# Map6 – Microtubule-associated protein 6, Rattus norvegicus [Q63560]

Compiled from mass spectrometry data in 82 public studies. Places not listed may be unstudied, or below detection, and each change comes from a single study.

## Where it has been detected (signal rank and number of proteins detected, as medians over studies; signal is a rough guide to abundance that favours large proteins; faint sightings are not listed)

- lateral septum: no. 30 of 3800 (1 study)
- visual cortex: no. 24 of 1900 (1 study)
- neurointermediate lobe of pituitary: no. 66 of 7400 (2 studies, 60 to 73)
- medial amygdala: no. 90 of 4500 (1 study)
- frontal cortex: no. 110 of 5800 (2 studies, 54 to 160)
- cerebellar white matter: no. 100 of 4900 (1 study)
- cerebral cortex: no. 120 of 3900 (1 study)
- neocortex: no. 110 of 3300 (1 study)
- nucleus accumbens: no. 170 of 5900 (2 studies, 110 to 240)
- cerebellum molecular layer: no. 160 of 5100 (1 study)
- hippocampus: no. 140 of 3800 (10 studies, middle half 100 to 230)
- medial prefrontal cortex: no. 180 of 4500 (1 study)
- spinal cord: no. 210 of 5500 (4 studies, 150 to 400)
- spinal dorsal horn: no. 120 of 1700 (1 study)
- brain: no. 210 of 3000 (8 studies, middle half 130 to 260)
- cortical neurons: no. 400 of 3300 (2 studies, 280 to 510)
- trigeminal ganglion: no. 490 of 4800 (1 study)
- retina: no. 200 of 520 (2 studies, 160 to 250)
- atrial cardiomyocytes: no. 690 of 4400 (1 study)
- bone marrow mesenchymal stromal cells: no. 1100 of 7300 (1 study)
- ependymal cells: no. 480 of 1100 (1 study)
- oligodendrocyte precursor cells: no. 910 of 3400 (1 study)
- lung: no. 1300 of 5100 (3 studies, 640 to 2500)
- heart: no. 1300 of 4200 (7 studies, 920 to 2200)
- R28 cells: no. 1300 of 4200 (1 study)
- cardiomyocytes: no. 1500 of 4000 (3 studies, 1100 to 2000)
- PC12 cells: no. 1300 of 2900 (2 studies, 910 to 1700)
- cochlea: no. 1100 of 2000 (1 study)
- cardiac fibroblasts: no. 1300 of 2800 (1 study)
- testis: no. 1500 of 2800 (1 study)
- INS-1E cells: no. 2900 of 10000 (1 study)
- Sertoli cells: no. 2100 of 4400 (1 study)
- heart left ventricle: no. 2000 of 3900 (1 study)
- spleen: no. 1700 of 2600 (1 study)
- submandibular gland: no. 2400 of 4700 (1 study)
- cultured neuronal cells: no. 2900 of 6300 (1 study)
- liver: no. 2700 of 5000 (2 studies, 530 to 4900)
- heart primordium: no. 3800 of 7200 (1 study)
- glomerulus: no. 3900 of 6200 (1 study)
- right atrium: no. 3900 of 5700 (1 study)

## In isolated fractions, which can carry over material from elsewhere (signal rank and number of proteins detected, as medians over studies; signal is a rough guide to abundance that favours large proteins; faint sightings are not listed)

- cultured neurons, membranes: no. 110 of 2300 (1 study)
- hippocampus, synaptoneurosomes: no. 150 of 3800 (1 study)
- frontal cortex, synaptosomes: no. 200 of 6700 (1 study)
- prefrontal cortex, synaptosomes: no. 110 of 1800 (1 study)
- prefrontal cortex, non-synaptic mitochondria: no. 84 of 960 (1 study)
- striatum, membranes: no. 170 of 2400 (1 study)
- forebrain, postsynaptic density lattice: no. 71 of 360 (1 study)
- hippocampus, synaptosomes: no. 200 of 2100 (1 study)
- prefrontal cortex, synaptosol: no. 130 of 850 (1 study)
- prefrontal cortex, cytosol: no. 310 of 1200 (2 studies)
- brain, synaptic vesicles: no. 440 of 2300 (2 studies, 210 to 670)
- cultured neuronal cells, culture medium: no. 600 of 2900 (1 study)
- INS-1E cells, nucleus: no. 1300 of 9300 (1 study)
- INS-1E cells, membranes: no. 1800 of 9300 (1 study)

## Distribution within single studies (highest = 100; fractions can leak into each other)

- brain 100, lung 5, heart 4, spleen 2, down to kidney 1
- fractions of INS-1E cells: nucleus 100, membranes 44, whole 22, cytoplasm 13

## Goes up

- Tbx18 transduction vs GFP transduction [neonatal rat ventricular myocytes in culture]: 1.8× (n=5)

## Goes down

- MCAO with 7 days reperfusion vs sham [right cerebral cortex of adult rats]: 1.6× (n=4)
- MCAO with 14 days reperfusion vs sham [right cerebral cortex of adult rats]: 1.6× (n=4)
- thapsigargin 200 nM (16 h) vs untreated [rat INS-1E insulinoma cells]: 1.5× (n=2)
- thapsigargin 200 nM (24 h) vs untreated [rat INS-1E insulinoma cells]: 1.8× (n=2)
- bronchopulmonary dysplasia model with vehicle vs sham [lungs of neonatal rats]: quantified only in Sham (n=6)

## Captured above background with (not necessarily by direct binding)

- TTBK2 pull-down vs GFP control [streptavidin pull-downs of biotinylated proteins from cultured rat cortical neurons expressing BioID2 fusions]: 5.2× (n=3)

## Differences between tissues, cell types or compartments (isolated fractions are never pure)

- synaptic vesicle fraction vs synaptosome fraction [Rattus norvegicus brain]: 1.6× higher (n=3)
- brain vs liver [Rattus norvegicus]: quantified only in brain (n=3)
- cardiac fibroblasts vs cardiomyocytes [Rattus norvegicus]: 2.1× higher (n=3)
- defect callus with scaffold vs contralateral bone, diabetic rats, 21 days [femoral bone tissue of rats]: 3.3× higher (n=4)
- cytoplasm vs total lysate [Rattus norvegicus INS-1E cells]: 2.2× lower (n=3)
- membrane fraction vs total lysate [Rattus norvegicus INS-1E cells]: 1.6× higher (n=3)
- nucleus vs total lysate [Rattus norvegicus INS-1E cells]: 4.1× higher (n=3)
- kidney vs lung [Rattus norvegicus]: 3.8× lower (n=8, technical repeats)
- lung vs kidney [Rattus norvegicus]: 5.1× higher (n=4)
- testis vs liver, both fresh frozen [Rattus norvegicus]: quantified only in testis frozen (n=4)

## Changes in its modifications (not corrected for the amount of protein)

- S747 phosphorylation (Q63560): aripiprazole vs untreated [differentiated rat L6 myotubes]: 1.5× lower (n=4)